== Rattus norvegicus Clgn – Calmegin ==

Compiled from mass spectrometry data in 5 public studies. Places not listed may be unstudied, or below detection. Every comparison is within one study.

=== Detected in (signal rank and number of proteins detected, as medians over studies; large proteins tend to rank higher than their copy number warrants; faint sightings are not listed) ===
* spermatids	no. 69 of 4200 (1 study)
* spermatocytes	no. 82 of 4300 (1 study)
* Sertoli cells	no. 430 of 4400 (1 study)
* testis	no. 510 of 4400 (2 studies, 460 to 560)
* cultured neuronal cells	no. 1900 of 6300 (1 study)
* kidney	no. 3400 of 5100 (1 study)

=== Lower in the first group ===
* NHE6 knockout vs wild type [hippocampus of 8.5-month-old male rats]: 1.3-fold (n=7)

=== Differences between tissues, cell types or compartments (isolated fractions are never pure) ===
* testis vs kidney [Rattus norvegicus]: 4-fold higher (n=4)